== CSRP1 (Cysteine and glycine-rich protein 1), Gallus gallus [P67966] ==

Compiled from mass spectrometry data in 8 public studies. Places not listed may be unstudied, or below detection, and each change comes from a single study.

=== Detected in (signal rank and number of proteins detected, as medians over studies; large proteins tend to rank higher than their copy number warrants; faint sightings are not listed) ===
bursa of Fabricius (Gallus gallus with Reticuloendotheliosis virus); no. 110 of 5600 (1 study)
embryonic fibroblasts; no. 180 of 2300 (1 study)
DF-1 cells (Gallus gallus with Infectious bursal disease virus); no. 520 of 2900 (1 study)
DF-1 cells; no. 580 of 2800 (1 study)
breast muscle; no. 390 of 1300 (1 study)
liver; no. 1800 of 5300 (1 study)
DT40 cells; no. 1800 of 5100 (2 studies, 1300 to 2200)

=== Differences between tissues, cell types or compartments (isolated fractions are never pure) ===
Gallus gallus embryo cells; migrasomes (collagen) vs cell body: 1.4x higher (n=3)